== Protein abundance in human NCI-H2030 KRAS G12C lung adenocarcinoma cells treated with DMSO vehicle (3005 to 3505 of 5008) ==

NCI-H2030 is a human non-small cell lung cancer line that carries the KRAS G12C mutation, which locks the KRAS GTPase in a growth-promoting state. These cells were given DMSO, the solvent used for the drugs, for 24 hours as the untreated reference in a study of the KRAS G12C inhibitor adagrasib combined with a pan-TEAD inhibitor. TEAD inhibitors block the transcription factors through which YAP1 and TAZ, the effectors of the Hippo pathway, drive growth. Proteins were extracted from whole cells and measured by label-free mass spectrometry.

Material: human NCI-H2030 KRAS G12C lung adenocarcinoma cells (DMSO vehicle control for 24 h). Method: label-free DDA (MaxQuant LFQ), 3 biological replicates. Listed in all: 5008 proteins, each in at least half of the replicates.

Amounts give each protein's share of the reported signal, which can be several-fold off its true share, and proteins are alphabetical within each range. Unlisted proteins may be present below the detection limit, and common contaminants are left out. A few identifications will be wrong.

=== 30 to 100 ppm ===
- AAAS (Aladin)
- AARS2 (Alanine--tRNA ligase, mitochondrial)
- ABR (Active breakpoint cluster region-related protein)
- ACY1 (Aminoacylase-1)
- ADAM10 (Disintegrin and metalloproteinase domain-containing protein 10)
- AGA (N(4)-(beta-N-acetylglucosaminyl)-L-asparaginase)
- AGPAT1 (1-acyl-sn-glycerol-3-phosphate acyltransferase alpha)
- AKR1B10 (Aldo-keto reductase family 1 member B10)
- AKT2 (RAC-beta serine/threonine-protein kinase)
- ALAD (Delta-aminolevulinic acid dehydratase)
- ALAS1 (5-aminolevulinate synthase, non-specific, mitochondrial)
- ALG10/ALG10B (Dol-P-Glc:Glc(2)Man(9)GlcNAc(2)-PP-Dol alpha-1,2-glucosyltransferase)
- ANAPC1 (Anaphase-promoting complex subunit 1)
- ANAPC7 (Anaphase-promoting complex subunit 7)
- ANKHD1 (Ankyrin repeat and KH domain-containing protein 1)
- AP3S1 (AP-3 complex subunit sigma-1)
- ARAP1 (Arf-GAP with Rho-GAP domain, ANK repeat and PH domain-containing protein 1)
- ARHGEF18 (Rho guanine nucleotide exchange factor 18)
- ARL2 (ADP-ribosylation factor-like protein 2)
- ARMCX3 (Armadillo repeat-containing X-linked protein 3)
- ATE1 (Arginyl-tRNA--protein transferase 1)
- ATG16L1 (Autophagy-related protein 16-1)
- ATG5 (Autophagy protein 5)
- ATP6V1D (V-type proton ATPase subunit D)
- ATP6V1F (V-type proton ATPase subunit F)
- ATP6V1G1 (V-type proton ATPase subunit G 1)
- ATXN2 (Ataxin-2)
- BABAM1 (BRISC and BRCA1-A complex member 1)
- BAG5 (BAG family molecular chaperone regulator 5)
- BLOC1S3 (Biogenesis of lysosome-related organelles complex 1 subunit 3)
- BRCC3 (Lys-63-specific deubiquitinase BRCC36)
- BTN2A1 (Butyrophilin subfamily 2 member A1)
- C2orf49 (Ashwin)
- C8orf33 (UPF0488 protein C8orf33)
- CAB39 (Calcium-binding protein 39)
- CADM1 (Cell adhesion molecule 1)
- CALB2 (Calretinin)
- CAMK2G (Calcium/calmodulin-dependent protein kinase type II subunit gamma)
- CASP6 (Caspase-6)
- CCDC137 (Coiled-coil domain-containing protein 137)
- CCDC25 (Coiled-coil domain-containing protein 25)
- CCDC51 (Mitochondrial potassium channel)
- CCDC6 (Coiled-coil domain-containing protein 6)
- CCNT1 (Cyclin-T1)
- CDCP1 (CUB domain-containing protein 1)
- CDK7 (Cyclin-dependent kinase 7)
- CDK9 (Cyclin-dependent kinase 9)
- CDKAL1 (Threonylcarbamoyladenosine tRNA methylthiotransferase)
- CDKN2A (Tumor suppressor ARF)
- CENPV (Centromere protein V)
- CEP170 (Centrosomal protein of 170 kDa)
- CERS6 (Ceramide synthase 6)
- CFAP298 (Cilia- and flagella-associated protein 298)
- CGAS (Cyclic GMP-AMP synthase)
- CGN (Cingulin)
- CHEK2 (Serine/threonine-protein kinase Chk2)
- CHMP2A (Charged multivesicular body protein 2a)
- CLK3 (Dual specificity protein kinase CLK3)
- CMTR1 (Cap-specific mRNA (nucleoside-2'-O-)-methyltransferase 1)
- CNOT11 (CCR4-NOT transcription complex subunit 11)
- CNOT2 (CCR4-NOT transcription complex subunit 2)
- COIL (Coilin)
- COMMD3 (COMM domain-containing protein 3)
- COPS7B (COP9 signalosome complex subunit 7b)
- COQ9 (Ubiquinone biosynthesis protein COQ9, mitochondrial)
- CPA4 (Carboxypeptidase A4)
- CPT2 (Carnitine O-palmitoyltransferase 2, mitochondrial)
- CREB1 (Cyclic AMP-responsive element-binding protein 1)
- CSTF2T (Cleavage stimulation factor subunit 2 tau variant)
- CTDP1 (RNA polymerase II subunit A C-terminal domain phosphatase)
- CWF19L1 (CWF19-like protein 1)
- CZIB (CXXC motif containing zinc binding protein)
- DBT (Lipoamide acyltransferase component of branched-chain alpha-keto acid dehydrogenase complex, mitochondrial)
- DCK (Deoxycytidine kinase)
- DCP1A (mRNA-decapping enzyme 1A)
- DCUN1D1 (DCN1-like protein 1)
- DCXR (L-xylulose reductase)
- DDI2 (Protein DDI1 homolog 2)
- DDX10 (Probable ATP-dependent RNA helicase DDX10)
- DDX28 (Probable ATP-dependent RNA helicase DDX28)
- DDX51 (ATP-dependent RNA helicase DDX51)
- DHCR7 (7-dehydrocholesterol reductase)
- DHFR (Dihydrofolate reductase)
- DHRS1 (Dehydrogenase/reductase SDR family member 1)
- DHX16 (Pre-mRNA-splicing factor ATP-dependent RNA helicase DHX16)
- DIP2B (Disco-interacting protein 2 homolog B)
- DIS3 (Exosome complex exonuclease RRP44)
- DNAAF5 (Dynein axonemal assembly factor 5)
- DNAJC10 (DnaJ homolog subfamily C member 10)
- DNAJC13 (DnaJ homolog subfamily C member 13)
- DNAJC3 (DnaJ homolog subfamily C member 3)
- DOCK5 (Dedicator of cytokinesis protein 5)
- DPH1 (2-(3-amino-3-carboxypropyl)histidine synthase subunit 1)
- DSCC1 (Sister chromatid cohesion protein DCC1)
- DUS2 (tRNA-dihydrouridine(20) synthase [NAD(P)+]-like)
- DVL2 (Segment polarity protein dishevelled homolog DVL-2)
- EARS2 (Nondiscriminating glutamyl-tRNA synthetase EARS2, mitochondrial)
- EBAG9 (Receptor-binding cancer antigen expressed on SiSo cells)
- EHBP1 (EH domain-binding protein 1)
- EIF2AK4 (eIF-2-alpha kinase GCN2)
- EIF4G3 (Eukaryotic translation initiation factor 4 gamma 3)
- ELOA (Elongin-A)
- ELP2 (Elongator complex protein 2)
- ELP3 (Elongator complex protein 3)
- EMC10 (ER membrane protein complex subunit 10)
- EMC4 (ER membrane protein complex subunit 4)
- EPS15 (Epidermal growth factor receptor substrate 15)
- EPS15L1 (Epidermal growth factor receptor substrate 15-like 1)
- ERCC3 (General transcription and DNA repair factor IIH helicase/translocase subunit XPB)
- ERGIC3 (Endoplasmic reticulum-Golgi intermediate compartment protein 3)
- ETNK1 (Ethanolamine kinase 1)
- EXOC3 (Exocyst complex component 3)
- EXOC5 (Exocyst complex component 5)
- EXOC6B (Exocyst complex component 6B)
- EXOSC1 (Exosome complex component CSL4)
- EXOSC2 (Exosome complex component RRP4)
- F11R (Junctional adhesion molecule A)
- FAM114A2 (Protein FAM114A2)
- FAM91A1 (Protein FAM91A1)
- FBXL18 (F-box/LRR-repeat protein 18)
- FBXO22 (F-box only protein 22)
- FCF1 (rRNA-processing protein FCF1 homolog)
- FDFT1 (Squalene synthase)
- FDXR (NADPH:adrenodoxin oxidoreductase, mitochondrial)
- FKBP9 (Peptidyl-prolyl cis-trans isomerase FKBP9)
- FLOT1 (Flotillin-1)
- FLYWCH2 (FLYWCH family member 2)
- FNTA (Protein farnesyltransferase/geranylgeranyltransferase type-1 subunit alpha)
- FOXK1 (Forkhead box protein K1)
- GALM (Galactose mutarotase)
- GALNS (N-acetylgalactosamine-6-sulfatase)
- GAN (Gigaxonin)
- GDPGP1 (GDP-D-glucose phosphorylase 1)
- GGA3 (ADP-ribosylation factor-binding protein GGA3)
- GID8 (Glucose-induced degradation protein 8 homolog)
- GINS3 (DNA replication complex GINS protein PSF3)
- GM2A (Ganglioside GM2 activator)
- GNE (Bifunctional UDP-N-acetylglucosamine 2-epimerase/N-acetylmannosamine kinase)
- GNPAT (Dihydroxyacetone phosphate acyltransferase)
- GOSR1 (Golgi SNAP receptor complex member 1)
- GRB2 (Growth factor receptor-bound protein 2)
- GRK2 (Beta-adrenergic receptor kinase 1)
- GRN (Progranulin)
- GSK3A (Glycogen synthase kinase-3 alpha)
- GSK3B (Glycogen synthase kinase-3 beta)
- GTF2H2C/GTF2H2 (General transcription factor IIH subunit 2-like protein)
- GTPBP10 (GTP-binding protein 10)
- GTPBP6 (Putative GTP-binding protein 6)
- GUK1 (Guanylate kinase)
- HAUS6 (HAUS augmin-like complex subunit 6)
- HDGFL3 (Hepatoma-derived growth factor-related protein 3)
- HGH1 (Protein HGH1 homolog)
- HIP1 (Huntingtin-interacting protein 1)
- HLTF (Helicase-like transcription factor)
- HMGA2 (High mobility group protein HMGI-C)
- HMGCL (Hydroxymethylglutaryl-CoA lyase, mitochondrial)
- INPPL1 (Phosphatidylinositol 3,4,5-trisphosphate 5-phosphatase 2)
- INTS9 (Integrator complex subunit 9)
- ISCU (Iron-sulfur cluster assembly enzyme ISCU)
- ITPK1 (Inositol-tetrakisphosphate 1-kinase)
- JUNB (Transcription factor JunB)
- KCMF1 (E3 ubiquitin-protein ligase KCMF1)
- KDM3B (Lysine-specific demethylase 3B)
- KIF1B (Kinesin-like protein KIF1B)
- KIF3B (Kinesin-like protein KIF3B)
- KRTCAP2 (Dolichyl-diphosphooligosaccharide--protein glycosyltransferase subunit KCP2)
- KTI12 (Protein KTI12 homolog)
- LARP4 (La-related protein 4)
- LAS1L (Ribosomal biogenesis protein LAS1L)
- LCLAT1 (Lysocardiolipin acyltransferase 1)
- LEMD3 (Inner nuclear membrane protein Man1)
- LGALS3 (Galectin-3)
- LGALSL (Galectin-related protein)
- LIMD1 (LIM domain-containing protein 1)
- LMAN2L (VIP36-like protein)
- LMCD1 (LIM and cysteine-rich domains protein 1)
- LNPK (Endoplasmic reticulum junction formation protein lunapark)
- LRBA (Lipopolysaccharide-responsive and beige-like anchor protein)
- LRRC57 (Leucine-rich repeat-containing protein 57)
- LSM12 (Protein LSM12)
- LSM14B (Protein LSM14 homolog B)
- LUZP1 (Leucine zipper protein 1)
- LZIC (Protein LZIC)
- MAGED2 (Melanoma-associated antigen D2)
- MAIP1 (m-AAA protease-interacting protein 1, mitochondrial)
- MAPKAPK3 (MAP kinase-activated protein kinase 3)
- MCCC2 (Methylcrotonoyl-CoA carboxylase beta chain, mitochondrial)
- MCU (Calcium uniporter protein, mitochondrial)
- MEA1 (Male-enhanced antigen 1)
- MGAT2 (Alpha-1,6-mannosyl-glycoprotein 2-beta-N-acetylglucosaminyltransferase)
- MIA2 (Melanoma inhibitory activity protein 2)
- MIDEAS (Mitotic deacetylase-associated SANT domain protein)
- MIEN1 (Migration and invasion enhancer 1)
- MIPEP (Mitochondrial intermediate peptidase)
- MIX23 (Protein MIX23)
- MMP14 (Matrix metalloproteinase-14)
- MMUT (Methylmalonyl-CoA mutase, mitochondrial)
- MON1B (Vacuolar fusion protein MON1 homolog B)
- MPC2 (Mitochondrial pyruvate carrier 2)
- MPG (DNA-3-methyladenine glycosylase)
- MPZL1 (Myelin protein zero-like protein 1)
- MRM1 (rRNA methyltransferase 1, mitochondrial)
- MRPL18 (Large ribosomal subunit protein uL18m)
- MRPL20 (Large ribosomal subunit protein bL20m)
- MRPL43 (Large ribosomal subunit protein mL43)
- MRPS15 (Small ribosomal subunit protein uS15m)
- MRPS2 (Small ribosomal subunit protein uS2m)
- MRPS21 (Small ribosomal subunit protein bS21m)
- MRPS25 (Small ribosomal subunit protein mS25)
- MRPS28 (Small ribosomal subunit protein bS1m)
- MRPS31 (Small ribosomal subunit protein mS31)
- MRPS6 (Small ribosomal subunit protein bS6m)
- MT-ND4 (NADH-ubiquinone oxidoreductase chain 4)
- MTA3 (Metastasis-associated protein MTA3)
- MVK (Mevalonate kinase)
- MYO1E (Unconventional myosin-Ie)
- NAA35 (N-alpha-acetyltransferase 35, NatC auxiliary subunit)
- NACC1 (Nucleus accumbens-associated protein 1)
- NADK2 (NAD kinase 2, mitochondrial)
- NCKIPSD (NCK-interacting protein with SH3 domain)
- NDC80 (Kinetochore protein NDC80 homolog)
- NDUFAB1 (Acyl carrier protein, mitochondrial)
- NDUFB1 (NADH dehydrogenase [ubiquinone] 1 beta subcomplex subunit 1)
- NFKBIB (NF-kappa-B inhibitor beta)
- NHLRC2 (NHL repeat-containing protein 2)
- NKRF (NF-kappa-B-repressing factor)
- NME4 (Nucleoside diphosphate kinase, mitochondrial)
- NOP53 (Ribosome biogenesis protein NOP53)
- NT5C3A (Cytosolic 5'-nucleotidase 3A)
- NUDT19 (Acyl-coenzyme A diphosphatase NUDT19)
- NUDT9 (ADP-ribose pyrophosphatase, mitochondrial)
- NUFIP2 (FMR1-interacting protein NUFIP2)
- NUP214 (Nuclear pore complex protein Nup214)
- NUP88 (Nuclear pore complex protein Nup88)
- NUSAP1 (Nucleolar and spindle-associated protein 1)
- ODR4 (Protein odr-4 homolog)
- OGFRL1 (Opioid growth factor receptor-like protein 1)
- ORC4 (Origin recognition complex subunit 4)
- OSBPL8 (Oxysterol-binding protein-related protein 8)
- P3H1 (Prolyl 3-hydroxylase 1)
- PAIP2 (Polyadenylate-binding protein-interacting protein 2)
- PAM16 (Mitochondrial import inner membrane translocase subunit TIM16)
- PARP2 (Poly [ADP-ribose] polymerase 2)
- PARVB (Beta-parvin)
- PATL1 (Protein PAT1 homolog 1)
- PCYT1A (Choline-phosphate cytidylyltransferase A)
- PDCD4 (Programmed cell death protein 4)
- PDF (Peptide deformylase, mitochondrial)
- PDHX (Pyruvate dehydrogenase protein X component, mitochondrial)
- PDP1 ([Pyruvate dehydrogenase [acetyl-transferring]]-phosphatase 1, mitochondrial)
- PEX11B (Peroxisomal membrane protein 11B)
- PHIP (PH-interacting protein)
- PI4K2A (Phosphatidylinositol 4-kinase type 2-alpha)
- PI4KA (Phosphatidylinositol 4-kinase alpha)
- PIH1D1 (PIH1 domain-containing protein 1)
- PIP4K2A (Phosphatidylinositol 5-phosphate 4-kinase type-2 alpha)
- PIP4K2B (Phosphatidylinositol 5-phosphate 4-kinase type-2 beta)
- PIP5K1A (Phosphatidylinositol 4-phosphate 5-kinase type-1 alpha)
- PKN2 (Serine/threonine-protein kinase N2)
- PLA2G4A (Cytosolic phospholipase A2)
- PLCG2 (1-phosphatidylinositol 4,5-bisphosphate phosphodiesterase gamma-2)
- PLEKHG4 (Puratrophin-1)
- PLSCR1 (Phospholipid scramblase 1)
- POGZ (Pogo transposable element with ZNF domain)
- POLR1B (DNA-directed RNA polymerase I subunit RPA2)
- POLR1E (DNA-directed RNA polymerase I subunit RPA49)
- POLR2D (DNA-directed RNA polymerase II subunit RPB4)
- POLR2G (DNA-directed RNA polymerase II subunit RPB7)
- POLRMT (DNA-directed RNA polymerase, mitochondrial)
- POMP (Proteasome maturation protein)
- POP7 (Ribonuclease P protein subunit p20)
- PPHLN1 (Periphilin-1)
- PPIE (Peptidyl-prolyl cis-trans isomerase E)
- PPM1A (Protein phosphatase 1A)
- PPP1R8 (Nuclear inhibitor of protein phosphatase 1)
- PRAF2 (PRA1 family protein 2)
- PRIM1 (DNA primase small subunit)
- PRKACB (cAMP-dependent protein kinase catalytic subunit beta)
- PRSS23 (Serine protease 23)
- PSMG4 (Proteasome assembly chaperone 4)
- PUM2 (Pumilio homolog 2)
- PURB (Transcriptional regulator protein Pur-beta)
- PUS1 (Pseudouridylate synthase 1 homolog)
- PUS7 (Pseudouridylate synthase 7 homolog)
- PXDN (Peroxidasin homolog)
- RABAC1 (Prenylated Rab acceptor protein 1)
- RAD21 (Double-strand-break repair protein rad21 homolog)
- RALB (Ras-related protein Ral-B)
- RALGAPB (Ral GTPase-activating protein subunit beta)
- RANBP10 (Ran-binding protein 10)
- RANBP9 (Ran-binding protein 9)
- RAP2C (Ras-related protein Rap-2c)
- RAPH1 (Ras-associated and pleckstrin homology domains-containing protein 1)
- RBM10 (RNA-binding protein 10)
- RBM12B (RNA-binding protein 12B)
- RBM19 (Probable RNA-binding protein 19)
- RBM26 (RNA-binding protein 26)
- RBM5 (RNA-binding protein 5)
- RCOR1 (REST corepressor 1)
- RDH10 (Retinol dehydrogenase 10)
- REPS1 (RalBP1-associated Eps domain-containing protein 1)
- RFK (Riboflavin kinase)
- RHOT2 (Mitochondrial Rho GTPase 2)
- RIDA (2-iminobutanoate/2-iminopropanoate deaminase)
- RIF1 (Telomere-associated protein RIF1)
- RIGI (Antiviral innate immune response receptor RIG-I)
- RMDN1 (Regulator of microtubule dynamics protein 1)
- RNGTT (mRNA-capping enzyme)
- RPRD2 (Regulation of nuclear pre-mRNA domain-containing protein 2)
- RPTOR (Regulatory-associated protein of mTOR)
- RRAS2 (Ras-related protein R-Ras2)
- RSPRY1 (RING finger and SPRY domain-containing protein 1)
- RTF1 (RNA polymerase-associated protein RTF1 homolog)
- SAAL1 (Protein SAAL1)
- SCO2 (Protein SCO2 homolog, mitochondrial)
- SEC11C (Signal peptidase complex catalytic subunit SEC11C)
- SEC16A (Protein transport protein Sec16A)
- SEC24B (Protein transport protein Sec24B)
- SENP3 (Sentrin-specific protease 3)
- SEZ6L2 (Seizure 6-like protein 2)
- SGTB (Small glutamine-rich tetratricopeptide repeat-containing protein beta)
- SH3BP1/BARGIN (SH3 domain-binding protein 1)
- SH3GLB1 (Endophilin-B1)
- SIN3A (Paired amphipathic helix protein Sin3a)
- SKIC3 (Superkiller complex protein 3)
- SLC12A4 (Solute carrier family 12 member 4)
- SLC25A22 (Mitochondrial glutamate carrier 1)
- SLC30A7 (Zinc transporter 7)
- SLC35A4 (SLC35A4 upstream open reading frame protein)
- SLC38A10 (Solute carrier family 38 member 10)
- SLC5A6 (Sodium-dependent multivitamin transporter)
- SMAP1 (Stromal membrane-associated protein 1)
- SMARCAD1 (SWI/SNF-related matrix-associated actin-dependent regulator of chromatin subfamily A containing DEAD/H box 1)
- SMPD1 (Sphingomyelin phosphodiesterase)
- SMYD5 (Protein-lysine N-trimethyltransferase SMYD5)
- SNAP29 (Synaptosomal-associated protein 29)
- SNCA (Alpha-synuclein)
- SNF8 (Vacuolar-sorting protein SNF8)
- SNUPN (Snurportin-1)
- SNX12 (Sorting nexin-12)
- SNX5 (Sorting nexin-5)
- SON (Protein SON)
- SORT1 (Sortilin)
- SPATA20 (Spermatogenesis-associated protein 20)
- SPECC1L (Cytospin-A)
- SPG7 (Mitochondrial inner membrane m-AAA protease component paraplegin)
- SPRYD7 (SPRY domain-containing protein 7)
- SPTLC2 (Serine palmitoyltransferase 2)
- SRSF4 (Serine/arginine-rich splicing factor 4)
- STAG2 (Cohesin subunit SA-2)
- STARD7 (StAR-related lipid transfer protein 7, mitochondrial)
- STAT6 (Signal transducer and activator of transcription 6)
- STK3 (Serine/threonine-protein kinase 3)
- STUB1 (E3 ubiquitin-protein ligase CHIP)
- STX4 (Syntaxin-4)
- SUPT4H1 (Transcription elongation factor SPT4)
- SUPV3L1 (ATP-dependent RNA helicase SUPV3L1, mitochondrial)
- TAMM41 (Phosphatidate cytidylyltransferase, mitochondrial)
- TBCD (Tubulin-specific chaperone D)
- TBK1 (Serine/threonine-protein kinase TBK1)
- TBPL1 (TATA box-binding protein-like 1)
- TCEAL3 (Transcription elongation factor A protein-like 3)
- TERF2 (Telomeric repeat-binding factor 2)
- TFB2M (Dimethyladenosine transferase 2, mitochondrial)
- TIMM22 (Mitochondrial import inner membrane translocase subunit Tim22)
- TIMM8A (Mitochondrial import inner membrane translocase subunit Tim8 A)
- TMEM11 (Transmembrane protein 11, mitochondrial)
- TMEM115 (Transmembrane protein 115)
- TMEM165 (Putative divalent cation/proton antiporter TMEM165)
- TMEM237 (Transmembrane protein 237)
- TMEM70 (Transmembrane protein 70, mitochondrial)
- TMEM97 (Sigma intracellular receptor 2)
- TMUB1 (Transmembrane and ubiquitin-like domain-containing protein 1)
- TOE1 (Target of EGR1 protein 1)
- TOX4 (TOX high mobility group box family member 4)
- TPMT (Thiopurine S-methyltransferase)
- TRAPPC5 (Trafficking protein particle complex subunit 5)
- TRAPPC6B (Trafficking protein particle complex subunit 6B)
- TREX1 (Three-prime repair exonuclease 1)
- TRIM21 (E3 ubiquitin-protein ligase TRIM21)
- TRIM5 (Tripartite motif-containing protein 5)
- TRIP4 (Activating signal cointegrator 1)
- TRMT5 (tRNA (guanine(37)-N(1))-methyltransferase)
- TRMT6 (tRNA (adenine(58)-N(1))-methyltransferase non-catalytic subunit TRM6)
- TSEN34 (tRNA-splicing endonuclease subunit Sen34)
- TUBGCP2 (Gamma-tubulin complex component 2)
- TXLNG (Gamma-taxilin)
- TXN2 (Thioredoxin, mitochondrial)
- TXNDC15 (Thioredoxin domain-containing protein 15)
- UBE2E1 (Ubiquitin-conjugating enzyme E2 E1)
- UBE2G1 (Ubiquitin-conjugating enzyme E2 G1)
- UBE3C (Ubiquitin-protein ligase E3C)
- UBQLN2 (Ubiquilin-2)
- UBR7 (Putative E3 ubiquitin-protein ligase UBR7)
- UFSP2 (Ufm1-specific protease 2)
- USP36 (Ubiquitin carboxyl-terminal hydrolase 36)
- USP4 (Ubiquitin carboxyl-terminal hydrolase 4)
- USP47 (Ubiquitin carboxyl-terminal hydrolase 47)
- USP8 (Ubiquitin carboxyl-terminal hydrolase 8)
- UXS1 (UDP-glucuronic acid decarboxylase 1)
- VCPIP1 (Deubiquitinating protein VCPIP1)
- VPS18 (Vacuolar protein sorting-associated protein 18 homolog)
- VPS25 (Vacuolar protein-sorting-associated protein 25)
- VPS36 (Vacuolar protein-sorting-associated protein 36)
- VPS51 (Vacuolar protein sorting-associated protein 51 homolog)
- VRK2 (Serine/threonine-protein kinase VRK2)
- WAPL (Wings apart-like protein homolog)
- WASHC2A/WASHC2C (WASH complex subunit 2A)
- WBP2 (WW domain-binding protein 2)
- WDR11 (WD repeat-containing protein 11)
- WDR44 (WD repeat-containing protein 44)
- WDR6 (tRNA (34-2'-O)-methyltransferase regulator WDR6)
- WRNIP1 (ATPase WRNIP1)
- YIF1B (Protein YIF1B)
- YIPF3 (Protein YIPF3)
- YRDC (Threonylcarbamoyl-AMP synthase)
- ZC3H18 (Zinc finger CCCH domain-containing protein 18)
- ZC3H4 (Zinc finger CCCH domain-containing protein 4)
- ZC3HC1 (Zinc finger C3HC-type protein 1)
- ZNF131 (Zinc finger protein 131)

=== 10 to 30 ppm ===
- ACOT8 (Acyl-coenzyme A thioesterase 8)
- ADISSP (Adipose-secreted signaling protein)
- AJUBA (LIM domain-containing protein ajuba)
- ANKRD28 (Serine/threonine-protein phosphatase 6 regulatory ankyrin repeat subunit A)
- ARHGEF7 (Rho guanine nucleotide exchange factor 7)
- ARID2 (AT-rich interactive domain-containing protein 2)
- ARMC6 (Armadillo repeat-containing protein 6)
- ASB9 (Ankyrin repeat and SOCS box protein 9)
- C6orf120 (UPF0669 protein C6orf120)
- CALHM5 (Calcium homeostasis modulator protein 5)
- CBX8 (Chromobox protein homolog 8)
- CC2D1B (Coiled-coil and C2 domain-containing protein 1B)
- CDC23 (Cell division cycle protein 23 homolog)
- CDC40 (Pre-mRNA-processing factor 17)
- CPD (Carboxypeptidase D)
- CRNKL1 (Crooked neck-like protein 1)
- CWC15 (Spliceosome-associated protein CWC15 homolog)
- CYTH1 (Cytohesin-1)
- DDX49 (Probable ATP-dependent RNA helicase DDX49)
- DHRS11 (Dehydrogenase/reductase SDR family member 11)
- ECE1 (Endothelin-converting enzyme 1)
- EEFSEC (Selenocysteine-specific elongation factor)
- EPPK1 (Epiplakin)
- ERAP2 (Endoplasmic reticulum aminopeptidase 2)
- FUCA1 (Tissue alpha-L-fucosidase)
- GJA1 (Gap junction alpha-1 protein)
- GOLGA2 (Golgin subfamily A member 2)
- GOLGA3 (Golgin subfamily A member 3)
- GPATCH4 (G patch domain-containing protein 4)
- GTF2H3 (General transcription factor IIH subunit 3)
- GTF3C2 (General transcription factor 3C polypeptide 2)
- GULP1 (PTB domain-containing engulfment adapter protein 1)
- GUSB (Beta-glucuronidase)
- HELLS (Lymphoid-specific helicase)
- HIKESHI (Protein Hikeshi)
- IFT25 (Intraflagellar transport protein 25 homolog)
- KIF4A (Chromosome-associated kinesin KIF4A)
- LARP7 (La-related protein 7)
- MAP7 (Ensconsin)
- MAZ (Myc-associated zinc finger protein)
- MLLT11 (Protein AF1q)
- MTCL1 (Microtubule cross-linking factor 1)
- MVB12A (Multivesicular body subunit 12A)
- NCK1 (SH2/SH3 adapter protein NCK1)
- NDUFB8 (NADH dehydrogenase [ubiquinone] 1 beta subcomplex subunit 8, mitochondrial)
- NOP14 (Nucleolar protein 14)
- NR0B1 (Nuclear receptor subfamily 0 group B member 1)
- NR3C1 (Glucocorticoid receptor)
- NTMT1 (N-terminal Xaa-Pro-Lys N-methyltransferase 1)
- NUF2 (Kinetochore protein Nuf2)
- ORMDL3 (ORM1-like protein 3)
- OSBPL11 (Oxysterol-binding protein-related protein 11)
- PFKFB3 (6-phosphofructo-2-kinase/fructose-2,6-bisphosphatase 3)
- PHC2 (Polyhomeotic-like protein 2)
- PRPF38A (Pre-mRNA-splicing factor 38A)
- PTBP3 (Polypyrimidine tract-binding protein 3)
- PTPN2 (Tyrosine-protein phosphatase non-receptor type 2)
- PTTG1IP (Pituitary tumor-transforming gene 1 protein-interacting protein)
- RAB22A (Ras-related protein Rab-22A)
- RABEP2 (Rab GTPase-binding effector protein 2)
- RABGGTB (Geranylgeranyl transferase type-2 subunit beta)
- RAP2B (Ras-related protein Rap-2b)
- RBKS (Ribokinase)
- RIOX2 (Ribosomal oxygenase 2)
- RNF126 (E3 ubiquitin-protein ligase RNF126)
- RNF25 (E3 ubiquitin-protein ligase RNF25)
- RRAGA/RRAGB (Ras-related GTP-binding protein A)
- SIPA1 (Signal-induced proliferation-associated protein 1)
- SMG9 (Nonsense-mediated mRNA decay factor SMG9)
- STK10 (Serine/threonine-protein kinase 10)
- STRIP1 (Striatin-interacting protein 1)
- SYNPO2 (Synaptopodin-2)
- TDRKH (Tudor and KH domain-containing protein)
- TIMMDC1 (Complex I assembly factor TIMMDC1, mitochondrial)
- TMEM161A (Transmembrane protein 161A)
- TMEM30A (Cell cycle control protein 50A)
- TOLLIP (Toll-interacting protein)
- TTC9C (Tetratricopeptide repeat protein 9C)
- VAMP7 (Vesicle-associated membrane protein 7)
- VMA12 (Vacuolar ATPase assembly protein VMA12)
- VPS11 (Vacuolar protein sorting-associated protein 11 homolog)